## RACK1 (Small ribosomal subunit protein RACK1) in Homo sapiens (entries 1 to 286 of 1433)

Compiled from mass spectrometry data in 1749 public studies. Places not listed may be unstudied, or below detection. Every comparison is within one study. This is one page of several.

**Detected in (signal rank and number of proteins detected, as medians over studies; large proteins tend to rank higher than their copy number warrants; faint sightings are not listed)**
* Flp-In T-REx 293 cells	#25 of 8300 (1 study)
* B-ALL cells	#13 of 1800 (1 study)
* NLF cells	#24 of 3600 (1 study)
* LS180 cells	#55 of 11000 (1 study)
* NBL-S cells	#33 of 3900 (1 study)
* lung adenocarcinoma cells	#42 of 5600 (3 studies, 24 to 130)
* 1321N1 cells	#59 of 11000 (1 study)
* MOLT-16 cells	#33 of 3400 (1 study)
* ES-2 cells	#41 of 4800 (1 study)
* rectal cancer	#38 of 4000 (1 study)
* trophectoderm-like cells	#57 of 8600 (1 study)
* prostate cancer organoids	#53 of 7100 (1 study)
* OECM-1 cells	#52 of 6700 (1 study)
* PSN1 cells	#66 of 8900 (1 study)
* pluripotent stem cells	#53 of 5600 (1 study)
* NT2-D1 cells	#49 of 4800 (1 study)
* HBEC3-KT cells	#48 of 4600 (1 study)
* P12-ICHIKAWA cells	#42 of 3300 (1 study)
* LM3 cells	#53 of 5300 (1 study)
* CHP-212 cells	#32 of 1900 (1 study)
* CCRF-CEM cells	#45 of 3600 (1 study)
* LPS141 cells	#61 of 6600 (1 study)
* SK-MEL-2 cells	#61 of 6600 (1 study)
* astrocytes	#48 of 4000 (3 studies, 45 to 110)
* 143B cells	#53 of 4500 (1 study)
* EA.hy926 cells	#72 of 7900 (2 studies, 49 to 95)
* HEK293A cells	#54 of 4400 (1 study)
* brain microvascular endothelial cells	#57 of 4900 (5 studies, 53 to 170)
* NIH:OVCAR-3 cells	#58 of 4900 (1 study)
* CD4+CCR6+ T cells	#59 of 5000 (1 study)
* triple-negative breast cancer cells	#40 of 2300 (1 study)
* KARPAS-45 cells	#49 of 3400 (1 study)
* CHLA-266 cells	#45 of 2700 (1 study)
* BJ-5ta cells	#69 of 6400 (1 study)
* IGROV1 cells	#62 of 5200 (1 study)
* PEER cells	#52 of 3400 (1 study)
* LUHMES cells	#62 of 4700 (2 studies, 56 to 67)
* OVSAHO cells	#64 of 5000 (1 study)
* tumor pericytes	#69 of 5600 (1 study)
* induced pluripotent stem cells	#77 of 7000 (20 studies, middle half 55 to 100)
* pericytes	#75 of 6500 (1 study)
* HSB-2 cells	#54 of 3300 (1 study)
* ALL-SIL cells	#54 of 3300 (1 study)
* SCC61 cells	#55 of 3300 (1 study)
* ACHN cells	#56 of 3400 (1 study)
* HEK293 Flp-In cells	#88 of 8400 (1 study)
* Flp-In 293 cells	#84 of 7700 (1 study)
* HFE145 cells	#47 of 2400 (1 study)
* H4 cells	#69 of 5100 (1 study)
* exocrine pancreas	#74 of 5800 (2 studies, 71 to 76)
* U1 cells (Homo sapiens with Human immunodeficiency virus 1)	#78 of 6400 (1 study)
* HT-1080 cells	#69 of 5000 (5 studies, 45 to 100)
* JHOC-5 cells	#82 of 6900 (2 studies, 49 to 110)
* Mast97 cells	#92 of 8700 (1 study)
* cultured cancer cells	#90 of 8300 (1 study)
* ECRF24 cells	#57 of 3300 (1 study)
* fibroblasts	#76 of 5700 (6 studies, 55 to 460)
* low-grade serous ovarian cancer cells	#58 of 3400 (1 study)
* BE(2)-C cells	#74 of 5400 (2 studies, 35 to 110)
* iPSC-derived cardiomyocyte differentiation culture	#67 of 4400 (1 study)
* H1299 cells	#88 of 7300 (3 studies, 84 to 100)
* SU.86.86 cells	#92 of 7900 (1 study)
* NCI-H1650 cells	#60 of 3300 (1 study)
* AML blasts	#80 of 5800 (2 studies, 27 to 130)
* DKFZ-BT40 cells	#79 of 5600 (1 study)
* OE33 cells	#72 of 4600 (2 studies, 70 to 73)
* U251 cells	#78 of 5400 (3 studies, 31 to 150)
* Ewing sarcoma cells	#91 of 7300 (1 study)
* OV81.2 cells	#91 of 7200 (1 study)
* LOUCY cells	#65 of 3600 (1 study)
* liver sinusoidal endothelial cells	#89 of 6800 (1 study)
* HUVEC-CS cells	#83 of 5900 (1 study)
* KBM-7 cells	#94 of 7500 (1 study)
* AC16 cells	#88 of 6500 (2 studies, 68 to 110)
* HL-60 cells	#75 of 4600 (6 studies, 19 to 150)
* olfactory neuroepithelial cells	#60 of 2900 (1 study)
* jejunal enteroids	#91 of 6700 (1 study)
* iPSC-derived endothelial cells	#92 of 6700 (1 study)
* MV4-11 cells	#90 of 6300 (6 studies, 59 to 130)
* LN-229 cells	#50 of 2000 (2 studies, 37 to 63)
* A2780 cells	#88 of 6100 (4 studies, 52 to 120)
* HPNE cells	#80 of 4900 (1 study)
* K562 cells	#88 of 5900 (24 studies, middle half 60 to 160)
* N/TERT keratinocytes	#79 of 4700 (1 study)
* JSQ-3 cells	#67 of 3300 (1 study)
* BT12 cells	#57 of 2400 (1 study)
* HPB-ALL cells	#67 of 3200 (1 study)
* CaOV3 cells	#84 of 5000 (1 study)
* organotypic epidermis	#97 of 6700 (1 study)
* KURAMOCHI cells	#85 of 5100 (1 study)
* NCH82 cells	#61 of 2600 (1 study)
* UMRC-2 cells	#59 of 2400 (1 study)
* 293T cells (Homo sapiens with Severe acute respiratory syndrome coronavirus 2)	#100 of 7600 (1 study)
* dental pulp stem cells	#80 of 4400 (1 study)
* liver metastasis	#100 of 7000 (1 study)
* T-REx-293 cells	#100 of 7100 (2 studies, 64 to 140)
* A1847 cells	#81 of 4400 (1 study)
* MAST109 cells	#120 of 8700 (1 study)
* choroid plexus organoids	#98 of 6300 (1 study)
* SK-N-SH cells (Homo sapiens with West Nile virus)	#70 of 3200 (1 study)
* A431 cells	#97 of 6200 (4 studies, 19 to 220)
* SK-N-SH cells (Homo sapiens with Japanese encephalitis virus)	#70 of 3200 (1 study)
* 293T cells	#92 of 5400 (2 studies, 78 to 100)
* neural stem cells	#120 of 8400 (2 studies, 70 to 160)
* SW620 cells	#90 of 5000 (6 studies, 55 to 220)
* PC-3 and PC-3M cells	#65 of 2600 (1 study)
* ChiPS4 cells	#79 of 3900 (1 study)
* NCI-H660 cells	#120 of 9500 (1 study)
* SEM cells	#120 of 8100 (1 study)
* A549 cells (Homo sapiens with Influenza B virus)	#94 of 5300 (1 study)
* SUIT-2 cells	#62 of 2300 (2 studies, 58 to 66)
* D283 Med cells	#130 of 9600 (1 study)
* LS174T cells	#90 of 4700 (2 studies, 57 to 120)
* MelJuSo cells	#94 of 5000 (2 studies, 87 to 100)
* A673 cells	#100 of 5900 (2 studies, 94 to 110)
* WPMY-1 cells	#74 of 3100 (1 study)
* MFM223 and MDA-MB-231 cells	#110 of 6900 (1 study)
* IMR-32 cells	#76 of 3200 (1 study)
* HT-29 cells	#110 of 7100 (6 studies, 45 to 1100)
* DLD-1 cells	#84 of 3800 (9 studies, middle half 72 to 130)
* SCaBER cells	#100 of 5400 (1 study)
* LS1034 cells	#120 of 7900 (1 study)
* cultured adipocytes	#110 of 6000 (1 study)
* Patu-T cells	#72 of 2800 (1 study)
* induced hepatocytes	#100 of 5900 (1 study)
* DKFZ-BT66 cells	#100 of 5700 (1 study)
* SK-N-SH cells	#80 of 3300 (1 study)
* HK-2 cells	#94 of 4600 (2 studies, 82 to 110)
* kidney tubular epithelial cells	#130 of 9200 (1 study)
* peripheral blood leukemia cells	#100 of 5600 (3 studies, 100 to 110)
* KCNR cells	#130 of 8700 (1 study)
* AML cells	#110 of 5800 (4 studies, 45 to 490)
* SK-MEL-28 cells	#120 of 7000 (2 studies, 110 to 120)
* SW48 cells	#83 of 3400 (1 study)
* peripheral blood AML blasts	#110 of 5500 (1 study)
* SD-1 cells	#110 of 5700 (1 study)
* SH-SY5Y cells	#120 of 7100 (16 studies, middle half 100 to 170)
* UM-UC-3 cells	#94 of 4100 (2 studies, 49 to 140)
* WM239A cells	#120 of 7200 (1 study)
* KG-1 cells	#110 of 6000 (1 study)
* placenta barrier model	#120 of 7000 (1 study)
* KM12C cells	#120 of 6800 (1 study)
* adipose-derived stem cells	#81 of 3100 (1 study)
* fibroblasts (Homo sapiens with Human betaherpesvirus 5)	#120 of 6900 (1 study)
* A375 cells	#110 of 5600 (16 studies, middle half 83 to 160)
* cholangiocytes	#130 of 7500 (1 study)
* HPDE cells	#74 of 2500 (1 study)
* MOLM-13 cells	#100 of 4800 (4 studies, 49 to 130)
* SKOV3-IP1 cells	#120 of 6300 (1 study)
* H292 cells	#61 of 1700 (1 study)
* PLB-985 cells	#120 of 5900 (1 study)
* HEL cells	#110 of 5500 (1 study)
* SK-N-BE(2)-C cells	#100 of 4700 (1 study)
* SF188 cells	#79 of 2800 (1 study)
* H226 cells	#85 of 3100 (1 study)
* KM12SM cells	#120 of 6700 (1 study)
* NCI-H2030 cells	#110 of 5600 (2 studies, 84 to 140)
* MDA-MB-468 cells	#110 of 5600 (5 studies, 51 to 150)
* hematopoietic stem cells	#90 of 3500 (1 study)
* KYSE-270 cells	#140 of 8300 (1 study)
* lentoid bodies	#140 of 8700 (1 study)
* A431/CCKBR cells	#91 of 3500 (1 study)
* Burkitt lymphoma tumor	#110 of 4900 (1 study)
* C1R cells	#73 of 2200 (1 study)
* naive T cells	#110 of 5400 (1 study)
* hTERT RPE-1 cells	#130 of 7100 (3 studies, 94 to 140)
* LP-1 cells	#140 of 8100 (1 study)
* RPE1 cells	#86 of 3000 (5 studies, 44 to 220)
* bone marrow reticulocytes	#65 of 1700 (1 study)
* lymphoma cell lines	#150 of 9100 (1 study)
* T24 cells	#100 of 4400 (4 studies, 42 to 160)
* Jurkat cells	#120 of 5600 (19 studies, middle half 88 to 160)
* colon goblet cells	#130 of 6800 (1 study)
* BLM cells	#140 of 7700 (1 study)
* pericytes (Homo sapiens with Human immunodeficiency virus 1 with Severe acute respiratory syndrome coronavirus 2)	#130 of 6500 (1 study)
* SW1463 cells	#150 of 8600 (1 study)
* mesangial cells	#130 of 6800 (1 study)
* H4 neuroglioma cells	#94 of 3500 (1 study)
* RD cells	#140 of 7700 (2 studies, 110 to 170)
* HPAF-II cells	#99 of 3800 (2 studies, 80 to 120)
* PL45 cells	#80 of 2500 (1 study)
* SK-MEL-147 cells	#140 of 8000 (1 study)
* JeKo-1 cells	#120 of 5500 (1 study)
* HAP1 cells	#140 of 7000 (12 studies, middle half 86 to 170)
* U-937 cells	#120 of 4900 (7 studies, 110 to 240)
* OCI-AML2 cells	#120 of 5200 (2 studies, 110 to 130)
* bladder cancer cell lines	#120 of 4900 (1 study)
* A375R cells	#120 of 5600 (1 study)
* CD4+ CAR-T cells	#120 of 5100 (1 study)
* cortical plate	#84 of 2600 (1 study)
* A549 cells	#130 of 6200 (33 studies, middle half 98 to 200)
* OCI-AML5 cells	#130 of 5900 (1 study)
* teratoma	#98 of 3400 (1 study)
* HEK293 cells	#120 of 5300 (54 studies, middle half 76 to 180)
* SW480 cells	#140 of 6500 (9 studies, middle half 94 to 140)
* MKN45 cells	#83 of 2400 (1 study)
* low-density neutrophils	#96 of 3200 (1 study)
* Huh7 cells (Homo sapiens with Zika virus)	#72 of 1800 (1 study)
* transplanted colon organoids	#120 of 4700 (1 study)
* peripheral blood leukocytes	#110 of 4100 (1 study)
* CD34+ bone marrow cells	#110 of 4100 (1 study)
* memory T cells	#130 of 5500 (1 study)
* AGS cells	#120 of 5300 (3 studies, 100 to 120)
* MIA PaCa-2 cells	#120 of 5200 (12 studies, middle half 82 to 140)
* HCT116 cells	#120 of 5100 (34 studies, middle half 89 to 160)
* UT-7 cells	#130 of 5900 (1 study)
* NALM-6 cells	#160 of 8100 (1 study)
* 2102Ep cells	#98 of 3200 (1 study)
* HFE cells	#71 of 1700 (1 study)
* melanoma	#150 of 7300 (3 studies, 120 to 320)
* SIG-M5 cells	#130 of 5800 (1 study)
* QH cells	#100 of 3500 (1 study)
* HEK293T cells	#120 of 4900 (49 studies, middle half 72 to 220)
* mammary xenograft tumor (Homo sapiens with Mus musculus)	#160 of 8100 (1 study)
* exocrine pancreas parenchyma	#87 of 2500 (1 study)
* mobilized peripheral blood CD34+ cells	#160 of 8300 (1 study)
* Ramos cells	#120 of 4500 (5 studies, 110 to 140)
* EOL-1 cells	#140 of 5900 (1 study)
* LX-2 cells	#150 of 7300 (2 studies)
* KG-1a cells	#140 of 6000 (1 study)
* pancreatic islets	#120 of 4700 (3 studies, 82 to 260)
* OPM-2 cells	#160 of 8100 (1 study)
* aortic smooth muscle cells	#130 of 5300 (1 study)
* MUTZ-3 cells	#120 of 4200 (1 study)
* embryo	#62 of 1200 (1 study)
* neural stem cell spheroids	#93 of 2600 (1 study)
* pelvis	#130 of 5400 (1 study)
* RKO cells	#130 of 5200 (9 studies, middle half 120 to 200)
* HD-MB03 cells	#120 of 4300 (2 studies, 59 to 180)
* hTERT-BJ-5ta fibroblasts	#88 of 2300 (1 study)
* WaGa cells (Homo sapiens with Merkel cell polyomavirus)	#120 of 4200 (1 study)
* patient-derived tumoroids	#150 of 6600 (1 study)
* SKM-1 cells	#140 of 6000 (1 study)
* NUGC cells	#87 of 2200 (1 study)
* SW1990 cells	#150 of 7000 (1 study)
* C-33 A cells	#68 of 1400 (1 study)
* MM6 cells	#140 of 5900 (1 study)
* C-28/I2 cells	#110 of 3800 (1 study)
* Mono-Mac-6 cells	#140 of 6000 (1 study)
* medulloblastoma	#160 of 7700 (2 studies, 140 to 180)
* CD8+ T cell clones	#99 of 2800 (1 study)
* Hs 766T cells	#91 of 2400 (2 studies, 84 to 98)
* SUM159PT cells	#140 of 5600 (6 studies, 31 to 300)
* T cells	#110 of 3700 (7 studies, 27 to 200)
* prostate cancer cells	#130 of 4500 (4 studies, 67 to 150)
* THP-1 cells (Homo sapiens with Semliki Forest virus)	#130 of 4900 (1 study)
* RPTEC/TERT1 cells	#110 of 3300 (2 studies, 75 to 140)
* SK-MEL-239 cells	#130 of 4700 (1 study)
* HepAD38 cells	#120 of 4400 (1 study)
* MKN cells	#89 of 2200 (1 study)
* HCCLM3 cells	#140 of 5800 (1 study)
* imBMEP-A cells	#110 of 3500 (1 study)
* pancreas	#97 of 2600 (7 studies, 33 to 280)
* NCI-H292 cells	#86 of 2000 (1 study)
* RT-112 cells	#97 of 2600 (2 studies, 25 to 170)
* Caki-2 cells	#88 of 2100 (2 studies, 63 to 110)
* gastric cancer cell lines	#170 of 7500 (1 study)
* SQ20B cells	#110 of 3200 (1 study)
* CD4+ T cells	#140 of 5200 (4 studies, 110 to 200)
* iPSC-derived neurons	#160 of 6800 (6 studies, 85 to 420)
* ovarian tumor	#170 of 7300 (3 studies, 150 to 200)
* skin organoid epidermis	#160 of 7100 (1 study)
* MCF7 cells	#130 of 4200 (36 studies, middle half 80 to 190)
* HepG2 cells	#150 of 5700 (22 studies, middle half 110 to 180)
* CD3+ T cells	#110 of 3100 (1 study)
* Huh1 cells	#150 of 5900 (2 studies, 130 to 170)
* chronic lymphocytic leukemia cells	#120 of 3800 (3 studies, 110 to 360)
* Calu-3 cells (Homo sapiens with Severe acute respiratory syndrome coronavirus 2)	#170 of 7400 (4 studies, 97 to 320)
* PL-21 cells	#150 of 5700 (1 study)
* limbal epithelial stem cells	#130 of 4100 (1 study)
* NCI-H1975 cells	#150 of 5500 (2 studies, 140 to 150)
* LNCaP AI cells	#160 of 6700 (1 study)
* DU145 cells	#160 of 6200 (2 studies, 51 to 260)
* keratinocytes	#130 of 4100 (6 studies, 93 to 220)
* Panc-1 cells	#150 of 5300 (9 studies, middle half 89 to 230)
* telencephalic organoids	#150 of 5900 (1 study)
* ovarian clear cell carcinoma cells	#160 of 6100 (1 study)
* T-ALL cells	#140 of 4800 (2 studies, 100 to 180)
* luminal progenitor cells	#150 of 5800 (1 study)
* Capan-2 cells	#99 of 2400 (3 studies, 87 to 160)
* leukemic stem/progenitor cells	#180 of 7800 (1 study)
* SCC13 cells	#130 of 4400 (1 study)
* ML-2 cells	#160 of 5800 (1 study)
* astrocytes (Homo sapiens with Human immunodeficiency virus 1 with Severe acute respiratory syndrome coronavirus 2)	#150 of 5600 (1 study)
* MCF10A cells	#120 of 3400 (11 studies, middle half 80 to 180)
* Huh7 cells	#160 of 6500 (14 studies, middle half 110 to 240)